**Zymomonas mobilis ZMO1439 Nitrilase/cyanide hydratase and apolipoprotein N-acyltransferase**

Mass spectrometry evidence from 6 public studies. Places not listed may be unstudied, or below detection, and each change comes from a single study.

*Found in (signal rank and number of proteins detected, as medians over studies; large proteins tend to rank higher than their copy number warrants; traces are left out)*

cultured cells	#930 of 1500 (6 studies, 350 to 1000)

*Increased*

Zymomonas mobilis ZM4 cultures in minimal glucose medium | oxygen exposure for 120 min vs anaerobic time zero | 1.7-fold (n=3)

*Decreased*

extracellular fraction (culture supernatant) of Zymomonas mobilis ZM4 expressing Caulobacter crescentus glycosyl hydrolase GH3 | sucrose-adapted growth vs glucose growth | 1.6-fold (n=3)
Zymomonas mobilis ZM4 cells grown in rich medium with glucose | aerobic vs anaerobic growth, rich medium, stationary phase | 1.7-fold (n=3)
Zymomonas mobilis ZM4 cultures grown anaerobically | 50% hydrolysate vs minimal medium | 1.6-fold (n=3)
Zymomonas mobilis ZM4 cultures grown anaerobically | 100% hydrolysate vs minimal medium | 1.9-fold (n=3)
Zymomonas mobilis ZM4 cultures grown anaerobically | 0.8 M ethanol vs untreated minimal medium | 1.5-fold (n=3)
Zymomonas mobilis ZM4 cultures grown anaerobically | 0.1 M isobutanol vs untreated minimal medium | 1.6-fold (n=4)
Zymomonas mobilis ZM4 cultures grown anaerobically | 0.15 M isobutanol vs untreated minimal medium | 4.9-fold (n=4)